## Rattus norvegicus LOC100912478 (Vacuolar ATPase assembly integral membrane protein Vma21)

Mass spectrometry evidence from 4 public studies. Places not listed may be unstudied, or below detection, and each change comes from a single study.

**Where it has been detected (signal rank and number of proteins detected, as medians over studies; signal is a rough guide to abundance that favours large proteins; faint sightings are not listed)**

frontal cortex  no. 2600 of 6700 (1 study)
medial amygdala  no. 3100 of 4500 (1 study)

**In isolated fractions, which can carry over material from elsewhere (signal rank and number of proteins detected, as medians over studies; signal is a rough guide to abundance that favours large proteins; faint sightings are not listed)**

brain, synaptic vesicles  no. 740 of 3200 (1 study)

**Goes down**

3 days of differentiation vs undifferentiated myoblasts, in membrane-enriched fraction of rat L6 myoblast cell line differentiated into myotubes: 1.5x (n=3)
7-day myotubes vs undifferentiated myoblasts, in membrane-enriched fraction of rat L6 myoblast cell line differentiated into myotubes: 1.9x (n=3)